Proteins in serum-free conditioned medium from twelve human breast cancer cell lines (rows 1–291 of 1455)

Twelve human breast cancer cell lines, half luminal-like and half basal-like, were washed free of serum and kept for 24 hours in basal medium without additives. They were held either in normal air or at 1.2% oxygen, a hypoxic level that stabilises hypoxia-inducible factors and shifts cells toward glycolysis. The conditioned medium was cleared of debris and its proteins were measured. This page pools all cell lines and both oxygen conditions.

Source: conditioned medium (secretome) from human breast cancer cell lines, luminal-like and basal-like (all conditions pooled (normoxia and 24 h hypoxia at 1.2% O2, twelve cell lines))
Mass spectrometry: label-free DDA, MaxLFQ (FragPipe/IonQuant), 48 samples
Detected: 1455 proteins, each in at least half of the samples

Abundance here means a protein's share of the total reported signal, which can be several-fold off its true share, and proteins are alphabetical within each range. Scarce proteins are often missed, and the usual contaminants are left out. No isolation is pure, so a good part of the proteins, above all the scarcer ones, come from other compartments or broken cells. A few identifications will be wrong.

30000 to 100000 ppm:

| Gene name | Protein id | Description |
| --- | --- | --- |
| PPIA | P62937 | Peptidyl-prolyl cis-trans isomerase A |

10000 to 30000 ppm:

| Gene | Protein id | Description |
| --- | --- | --- |
| ACTB | P60709 | Actin, cytoplasmic 1 |
| ALDOA | P04075 | Fructose-bisphosphate aldolase A |
| CFL1 | P23528 | Cofilin-1 |
| CST3 | P01034 | Cystatin-C |
| ENO1 | P06733 | Alpha-enolase |
| GAPDH | P04406 | Glyceraldehyde-3-phosphate dehydrogenase |
| HSP90AA1 | P07900 | Heat shock protein HSP 90-alpha |
| HSPA8 | P11142 | Heat shock cognate 71 kDa protein |
| NPM1 | P06748 | Nucleophosmin |
| PGK1 | P00558 | Phosphoglycerate kinase 1 |
| TMSB4X | P62328 | Thymosin beta-4 |

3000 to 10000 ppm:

| Gene | Accession | Protein |
| --- | --- | --- |
| ACTN4 | O43707 | Alpha-actinin-4 |
| APP | P05067 | Amyloid-beta precursor protein |
| B2M | P61769 | Beta-2-microglobulin |
| CALR | P27797 | Calreticulin |
| CLU | P10909 | Clusterin |
| CTSD | P07339 | Cathepsin D |
| EEF1A1 | P68104 | Elongation factor 1-alpha 1 |
| ERH | P84090 | Enhancer of rudimentary homolog |
| FLNA | P21333 | Filamin-A |
| GPI | P06744 | Glucose-6-phosphate isomerase |
| HMGB1 | P09429 | High mobility group protein B1 |
| HNRNPA1 | P09651 | Heterogeneous nuclear ribonucleoprotein A1 |
| HNRNPA2B1 | P22626 | Heterogeneous nuclear ribonucleoproteins A2/B1 |
| HNRNPD | Q14103 | Heterogeneous nuclear ribonucleoprotein D0 |
| HSP90AB1 | P08238 | Heat shock protein HSP 90-beta |
| HSPA1A | P0DMV8 | Heat shock 70 kDa protein 1A |
| HSPA5 | P11021 | Endoplasmic reticulum chaperone BiP |
| HSPB1 | P04792 | Heat shock protein beta-1 |
| IGFBP5 | P24593 | Insulin-like growth factor-binding protein 5 |
| KRT19 | P08727 | Keratin, type I cytoskeletal 19 |
| KRT8 | P05787 | Keratin, type II cytoskeletal 8 |
| LDHA | P00338 | L-lactate dehydrogenase A chain |
| LGALS1 | P09382 | Galectin-1 |
| LMNA | P02545 | Prelamin-A/C |
| MDH1 | P40925 | Malate dehydrogenase, cytoplasmic |
| MSN | P26038 | Moesin |
| NCL | P19338 | Nucleolin |
| NME1 | P15531 | Nucleoside diphosphate kinase A |
| PDIA3 | P30101 | Protein disulfide-isomerase A3 |
| PFN1 | P07737 | Profilin-1 |
| PGAM1 | P18669 | Phosphoglycerate mutase 1 |
| PKM | P14618 | Pyruvate kinase PKM |
| PRDX1 | Q06830 | Peroxiredoxin-1 |
| QSOX1 | O00391 | Sulfhydryl oxidase 1 |
| SET | Q01105 | Protein SET |
| SOD1 | P00441 | Superoxide dismutase [Cu-Zn] |
| STC2 | O76061 | Stanniocalcin-2 |
| THBS1 | P07996 | Thrombospondin-1 |
| TIMP1 | P01033 | Metalloproteinase inhibitor 1 |
| TKT | P29401 | Transketolase |
| TMSB10 | P63313 | Thymosin beta-10 |
| TPI1 | P60174 | Triosephosphate isomerase |
| TPM4 | P67936 | Tropomyosin alpha-4 chain |
| TUBA1C | Q9BQE3 | Tubulin alpha-1C chain |
| TUBB | P07437 | Tubulin beta chain |
| TXN | P10599 | Thioredoxin |
| VCP | P55072 | Transitional endoplasmic reticulum ATPase |
| YWHAE | P62258 | 14-3-3 protein epsilon |
| YWHAZ | P63104 | 14-3-3 protein zeta/delta |

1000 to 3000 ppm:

| Gene | Protein id | Description |
| --- | --- | --- |
| ACTA1 | P68133 | Actin, alpha skeletal muscle |
| ACTG1 | P63261 | Actin, cytoplasmic 2 |
| ACTN1 | P12814 | Alpha-actinin-1 |
| AGR2 | O95994 | Anterior gradient protein 2 homolog |
| AGRN | O00468 | Agrin |
| AHCY | P23526 | Adenosylhomocysteinase |
| AHNAK | Q09666 | Neuroblast differentiation-associated protein AHNAK |
| ALCAM | Q13740 | CD166 antigen |
| ALYREF | Q86V81 | THO complex subunit 4 |
| ANP32A | P39687 | Acidic leucine-rich nuclear phosphoprotein 32 family member A |
| ANP32B | Q92688 | Acidic leucine-rich nuclear phosphoprotein 32 family member B |
| ANXA2 | P07355 | Annexin A2 |
| APLP2 | Q06481 | Amyloid beta precursor like protein 2 |
| ARHGDIA | P52565 | Rho GDP-dissociation inhibitor 1 |
| CAP1 | Q01518 | Adenylyl cyclase-associated protein 1 |
| CAPZA1 | P52907 | F-actin-capping protein subunit alpha-1 |
| CAPZB | P47756 | F-actin-capping protein subunit beta |
| CBX3 | Q13185 | Chromobox protein homolog 3 |
| CD44 | P16070 | CD44 antigen |
| CDH1 | P12830 | Cadherin-1 |
| CLIC1 | O00299 | Chloride intracellular channel protein 1 |
| CLSTN1 | O94985 | Calsyntenin-1 |
| COX6B1 | P14854 | Cytochrome c oxidase subunit 6B1 |
| CRABP2 | P29373 | Cellular retinoic acid-binding protein 2 |
| DAG1 | Q14118 | Dystroglycan 1 |
| DDX39B | Q13838 | Spliceosome RNA helicase DDX39B |
| DSTN | P60981 | Destrin |
| ECM1 | Q16610 | Extracellular matrix protein 1 |
| EEF1D | P29692 | Elongation factor 1-delta |
| EEF1G | P26641 | Elongation factor 1-gamma |
| EEF2 | P13639 | Elongation factor 2 |
| EFNA1 | P20827 | Ephrin-A1 |
| EIF4A1 | P60842 | Eukaryotic initiation factor 4A-I |
| EIF5A | P63241 | Eukaryotic translation initiation factor 5A-1 |
| ERP29 | P30040 | Endoplasmic reticulum resident protein 29 |
| EZR | P15311 | Ezrin |
| FASN | P49327 | Fatty acid synthase |
| FBLN1 | P23142 | Fibulin-1 |
| FKBP4 | Q02790 | Peptidyl-prolyl cis-trans isomerase FKBP4 |
| FLNB | O75369 | Filamin-B |
| GANAB | Q14697 | Neutral alpha-glucosidase AB |
| GDI2 | P50395 | Rab GDP dissociation inhibitor beta |
| GLO1 | Q04760 | Lactoylglutathione lyase |
| GSTP1 | P09211 | Glutathione S-transferase P |
| H2BC5 | P58876 | Histone H2B type 1-D |
| HDGF | P51858 | Hepatoma-derived growth factor |
| HEXB | P07686 | Beta-hexosaminidase subunit beta |
| HINT1 | P49773 | Adenosine 5'-monophosphoramidase HINT1 |
| HLA-C | P10321 | HLA class I histocompatibility antigen, C alpha chain |
| HMGB2 | P26583 | High mobility group protein B2 |
| HNRNPAB | Q99729 | Heterogeneous nuclear ribonucleoprotein A/B |
| HNRNPC | P07910 | Heterogeneous nuclear ribonucleoproteins C1/C2 |
| HNRNPK | P61978 | Heterogeneous nuclear ribonucleoprotein K |
| HNRNPU | Q00839 | Heterogeneous nuclear ribonucleoprotein U |
| HSP90B1 | P14625 | Endoplasmin |
| HSPA4 | P34932 | Heat shock 70 kDa protein 4 |
| HSPD1 | P10809 | 60 kDa heat shock protein, mitochondrial |
| HSPE1 | P61604 | 10 kDa heat shock protein, mitochondrial |
| IGFBP2 | P18065 | Insulin-like growth factor-binding protein 2 |
| IGFBP4 | P22692 | Insulin-like growth factor-binding protein 4 |
| IGFBP7 | Q16270 | Insulin-like growth factor-binding protein 7 |
| ILF2 | Q12905 | Interleukin enhancer-binding factor 2 |
| ILF3 | Q12906 | Interleukin enhancer-binding factor 3 |
| INS | P01308 | Insulin |
| KRT18 | P05783 | Keratin, type I cytoskeletal 18 |
| LDHB | P07195 | L-lactate dehydrogenase B chain |
| LGALS3BP | Q08380 | Galectin-3-binding protein |
| MDH2 | P40926 | Malate dehydrogenase, mitochondrial |
| MIF | P14174 | Macrophage migration inhibitory factor |
| MTPN | P58546 | Myotrophin |
| MYL6 | P60660 | Myosin light polypeptide 6 |
| NHERF1 | O14745 | Na(+)/H(+) exchange regulatory cofactor NHE-RF1 |
| NME2 | P22392 | Nucleoside diphosphate kinase B |
| NUDT5 | Q9UKK9 | ADP-sugar pyrophosphatase |
| P4HB | P07237 | Protein disulfide-isomerase |
| PABPC1 | P11940 | Polyadenylate-binding protein 1 |
| PARK7 | Q99497 | Parkinson disease protein 7 |
| PCBP1 | Q15365 | Poly(rC)-binding protein 1 |
| PCNA | P12004 | Proliferating cell nuclear antigen |
| PEBP1 | P30086 | Phosphatidylethanolamine-binding protein 1 |
| PGD | P52209 | 6-phosphogluconate dehydrogenase, decarboxylating |
| PPIB | P23284 | Peptidyl-prolyl cis-trans isomerase B |
| PRDX2 | P32119 | Peroxiredoxin-2 |
| PRDX6 | P30041 | Peroxiredoxin-6 |
| PRKCSH | P14314 | Glucosidase 2 subunit beta |
| PSAP | P07602 | Prosaposin |
| PSMA1 | P25786 | Proteasome subunit alpha type-1 |
| PSMA2 | P25787 | Proteasome subunit alpha type-2 |
| PSMA3 | P25788 | Proteasome subunit alpha type-3 |
| PSMA4 | P25789 | Proteasome subunit alpha type-4 |
| PSMA5 | P28066 | Proteasome subunit alpha type-5 |
| PSMA6 | P60900 | Proteasome subunit alpha type-6 |
| PTMA | P06454 | Prothymosin alpha |
| RAN | P62826 | GTP-binding nuclear protein Ran |
| RBBP4 | Q09028 | Histone-binding protein RBBP4 |
| RBMX | P38159 | RNA-binding motif protein, X chromosome |
| RPL10A | P62906 | Large ribosomal subunit protein uL1 |
| RPLP2 | P05387 | Large ribosomal subunit protein P2 |
| SFPQ | P23246 | Splicing factor, proline- and glutamine-rich |
| SH3BGRL3 | Q9H299 | SH3 domain-binding glutamic acid-rich-like protein 3 |
| SRSF3 | P84103 | Serine/arginine-rich splicing factor 3 |
| ST13 | P50502 | Hsc70-interacting protein |
| STIP1 | P31948 | Stress-induced-phosphoprotein 1 |
| STMN1 | P16949 | Stathmin |
| SYNCRIP | O60506 | Heterogeneous nuclear ribonucleoprotein Q |
| TAGLN2 | P37802 | Transgelin-2 |
| TALDO1 | P37837 | Transaldolase |
| TBCA | O75347 | Tubulin-specific chaperone A |
| TFRC | P02786 | Transferrin receptor protein 1 |
| TIMP2 | P16035 | Metalloproteinase inhibitor 2 |
| TMPO | P42166 | Lamina-associated polypeptide 2, isoform alpha |
| TPM3 | P06753 | Tropomyosin alpha-3 chain |
| TPT1 | P13693 | Translationally-controlled tumor protein |
| TRIM28 | Q13263 | Transcription intermediary factor 1-beta |
| TUBA4A | P68366 | Tubulin alpha-4A chain |
| TUBB4B | P68371 | Tubulin beta-4B chain |
| TXNDC17 | Q9BRA2 | Thioredoxin domain-containing protein 17 |
| VIM | P08670 | Vimentin |
| WDR1 | O75083 | WD repeat-containing protein 1 |
| XRCC6 | P12956 | X-ray repair cross-complementing protein 6 |
| YWHAB | P31946 | 14-3-3 protein beta/alpha |
| YWHAG | P61981 | 14-3-3 protein gamma |
| YWHAQ | P27348 | 14-3-3 protein theta |

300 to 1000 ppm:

| Gene name | Accession | Name |
| --- | --- | --- |
| ACLY | P53396 | ATP-citrate synthase |
| AK2 | P54819 | Adenylate kinase 2, mitochondrial |
| AKR1A1 | P14550 | Aldo-keto reductase family 1 member A1 |
| APEX1 | P27695 | DNA repair nuclease/redox regulator APEX1 |
| ATOX1 | O00244 | Copper transport protein ATOX1 |
| BCAM | P50895 | Basal cell adhesion molecule |
| CAND1 | Q86VP6 | Cullin-associated NEDD8-dissociated protein 1 |
| CCN2 | P29279 | CCN family member 2 |
| CCT8 | P50990 | T-complex protein 1 subunit theta |
| CDC37 | Q16543 | Hsp90 co-chaperone Cdc37 |
| CLTC | Q00610 | Clathrin heavy chain 1 |
| CSRP1 | P21291 | Cysteine and glycine-rich protein 1 |
| CTSB | P07858 | Cathepsin B |
| CTTN | Q14247 | Src substrate cortactin |
| CYCS | P99999 | Cytochrome c |
| DBI | P07108 | Acyl-CoA-binding protein |
| DDB1 | Q16531 | DNA damage-binding protein 1 |
| DPP3 | Q9NY33 | Dipeptidyl peptidase 3 |
| EEF1B2 | P24534 | Elongation factor 1-beta |
| EFEMP1 | Q12805 | EGF-containing fibulin-like extracellular matrix protein 1 |
| EIF6 | P56537 | Eukaryotic translation initiation factor 6 |
| F11R | Q9Y624 | Junctional adhesion molecule A |
| FDPS | P14324 | Farnesyl pyrophosphate synthase |
| FKBP3 | Q00688 | Peptidyl-prolyl cis-trans isomerase FKBP3 |
| FSTL1 | Q12841 | Follistatin-related protein 1 |
| GGH | Q92820 | Gamma-glutamyl hydrolase |
| GNS | P15586 | N-acetylglucosamine-6-sulfatase |
| GOT1 | P17174 | Aspartate aminotransferase, cytoplasmic |
| H1-2 | P16403 | Histone H1.2 |
| H1-4 | P10412 | Histone H1.4 |
| H2AC20 | Q16777 | Histone H2A type 2-C |
| HMGA1 | P17096 | High mobility group protein HMG-I/HMG-Y |
| HMGB3 | O15347 | High mobility group protein B3 |
| HNRNPF | P52597 | Heterogeneous nuclear ribonucleoprotein F |
| HNRNPL | P14866 | Heterogeneous nuclear ribonucleoprotein L |
| HSPH1 | Q92598 | Heat shock protein 105 kDa |
| IDH1 | O75874 | Isocitrate dehydrogenase [NADP] cytoplasmic |
| IQGAP1 | P46940 | Ras GTPase-activating-like protein IQGAP1 |
| LASP1 | Q14847 | LIM and SH3 domain protein 1 |
| LGALS3 | P17931 | Galectin-3 |
| LMAN2 | Q12907 | Vesicular integral-membrane protein VIP36 |
| LMNB1 | P20700 | Lamin-B1 |
| LSR | Q86X29 | Lipolysis-stimulated lipoprotein receptor |
| MAPRE1 | Q15691 | Microtubule-associated protein RP/EB family member 1 |
| MAT2A | P31153 | S-adenosylmethionine synthase isoform type-2 |
| MDK | P21741 | Midkine |
| MYH9 | P35579 | Myosin-9 |
| MYL1 | P05976 | Myosin light chain 1/3, skeletal muscle isoform |
| NACA | E9PAV3 | Nascent polypeptide-associated complex subunit alpha, muscle-specific form |
| NAP1L1 | P55209 | Nucleosome assembly protein 1-like 1 |
| NONO | Q15233 | Non-POU domain-containing octamer-binding protein |
| NPC2 | P61916 | NPC intracellular cholesterol transporter 2 |
| NPEPPS | P55786 | Puromycin-sensitive aminopeptidase |
| NUCB1 | Q02818 | Nucleobindin-1 |
| NUCKS1 | Q9H1E3 | Nuclear ubiquitous casein and cyclin-dependent kinase substrate 1 |
| NUTF2 | P61970 | Nuclear transport factor 2 |
| OTUB1 | Q96FW1 | Ubiquitin thioesterase OTUB1 |
| PA2G4 | Q9UQ80 | Proliferation-associated protein 2G4 |
| PAICS | P22234 | Bifunctional phosphoribosylaminoimidazole carboxylase/phosphoribosylaminoimidazole succinocarboxamide synthetase |
| PDCD5 | O14737 | Programmed cell death protein 5 |
| PDIA4 | P13667 | Protein disulfide-isomerase A4 |
| PDIA6 | Q15084 | Protein disulfide-isomerase A6 |
| PGLS | O95336 | 6-phosphogluconolactonase |
| PLOD1 | Q02809 | Procollagen-lysine,2-oxoglutarate 5-dioxygenase 1 |
| PNP | P00491 | Purine nucleoside phosphorylase |
| PPA1 | Q15181 | Inorganic pyrophosphatase |
| PPP2R1A | P30153 | Serine/threonine-protein phosphatase 2A 65 kDa regulatory subunit A alpha isoform |
| PPT1 | P50897 | Palmitoyl-protein thioesterase 1 |
| PSMA7 | O14818 | Proteasome subunit alpha type-7 |
| PSMB1 | P20618 | Proteasome subunit beta type-1 |
| PSMB5 | P28074 | Proteasome subunit beta type-5 |
| PSMB6 | P28072 | Proteasome subunit beta type-6 |
| PSME1 | Q06323 | Proteasome activator complex subunit 1 |
| PSME2 | Q9UL46 | Proteasome activator complex subunit 2 |
| PTBP1 | P26599 | Polypyrimidine tract-binding protein 1 |
| PTGES3 | Q15185 | Prostaglandin E synthase 3 |
| PTPRF | P10586 | Receptor-type tyrosine-protein phosphatase F |
| PTPRK | Q15262 | Receptor-type tyrosine-protein phosphatase kappa |
| RAB11B | Q15907 | Ras-related protein Rab-11B |
| RANBP1 | P43487 | Ran-specific GTPase-activating protein |
| RBBP7 | Q16576 | Histone-binding protein RBBP7 |
| RPL12 | P30050 | Large ribosomal subunit protein uL11 |
| RPLP0 | P05388 | Large ribosomal subunit protein uL10 |
| RPLP1 | P05386 | Large ribosomal subunit protein P1 |
| RPS12 | P25398 | Small ribosomal subunit protein eS12 |
| RPS28 | P62857 | Small ribosomal subunit protein eS28 |
| RPSA | P08865 | Small ribosomal subunit protein uS2 |
| S100A10 | P60903 | Protein S100-A10 |
| S100A11 | P31949 | Protein S100-A11 |
| SDF4 | Q9BRK5 | 45 kDa calcium-binding protein |
| SEPTIN11 | Q9NVA2 | Septin-11 |
| SF3B2 | Q13435 | Splicing factor 3B subunit 2 |
| SNRPB | P14678 | Small nuclear ribonucleoprotein-associated proteins B and B' |
| SNRPD3 | P62318 | Small nuclear ribonucleoprotein Sm D3 |
| SNRPF | P62306 | Small nuclear ribonucleoprotein F |
| SPINT1 | O43278 | Kunitz-type protease inhibitor 1 |
| SRSF1 | Q07955 | Serine/arginine-rich splicing factor 1 |
| SRSF2 | Q01130 | Serine/arginine-rich splicing factor 2 |
| SRSF7 | Q16629 | Serine/arginine-rich splicing factor 7 |
| SSB | P05455 | Lupus La protein |
| TNFRSF12A | Q9NP84 | Tumor necrosis factor receptor superfamily member 12A |
| TPM1 | P09493 | Tropomyosin alpha-1 chain |
| UBA1 | P22314 | Ubiquitin-like modifier-activating enzyme 1 |
| UBE2I | P63279 | SUMO-conjugating enzyme UBC9 |
| UBE2N | P61088 | Ubiquitin-conjugating enzyme E2 N |
| XRCC5 | P13010 | X-ray repair cross-complementing protein 5 |
| YWHAH | Q04917 | 14-3-3 protein eta |

Cytosolic proteins lead the list: cyclophilin A, actin, HSC70, thymosin beta-4 and glycolytic enzymes such as enolase, aldolase, GAPDH and phosphoglycerate kinase. In cell culture supernatants these usually come from leakage, cell turnover or extracellular vesicles rather than classical secretion. Proteins that are secreted in the classical way also rank high, including cystatin C, cathepsin D, clusterin, IGFBP5 and TIMP1. The cytoskeletal epithelial keratins 8 and 19 also rank high. Values are each protein's share of total measured intensity, not absolute amounts. The 48 replicates are repeat samples from only twelve cell lines.